== Znf580 – Zinc finger protein 580 in Mus musculus ==

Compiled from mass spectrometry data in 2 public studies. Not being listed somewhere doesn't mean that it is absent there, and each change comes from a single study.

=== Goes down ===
cyclopiazonic acid (36 h) vs untreated, in cranial motor neurons induced from mouse embryonic stem cells: 1.5x (n=2)

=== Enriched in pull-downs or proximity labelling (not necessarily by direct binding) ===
anti-MYT1L pull-down vs IgG control, in wild-type mice, in immunoprecipitates from brain hemispheres of newborn (P0) mice: 330x (n=3)
anti-MYT1L pull-down vs IgG control, in heterozygous Myt1l mutant mice, in immunoprecipitates from brain hemispheres of newborn (P0) mice: 430x (n=3)
anti-MYT1L pull-down vs IgG control, in homozygous Myt1l mutant mice, in immunoprecipitates from brain hemispheres of newborn (P0) mice: 380x (n=3)